yorB – SPbeta prophage-derived uncharacterized protein YorB in Bacillus subtilis

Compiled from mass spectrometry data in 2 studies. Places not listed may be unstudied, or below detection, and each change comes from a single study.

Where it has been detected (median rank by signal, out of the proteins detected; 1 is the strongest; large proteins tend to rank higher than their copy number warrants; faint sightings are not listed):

* cultured cells — rank 1100 of 1800 (1 study)

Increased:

* 20 h vs 8 h of biofilm growth — pellicle biofilm of Bacillus subtilis NCIB 3610 — 2.4× (n=3)
* 32 h vs 8 h of biofilm growth — pellicle biofilm of Bacillus subtilis NCIB 3610 — 21× (n=3)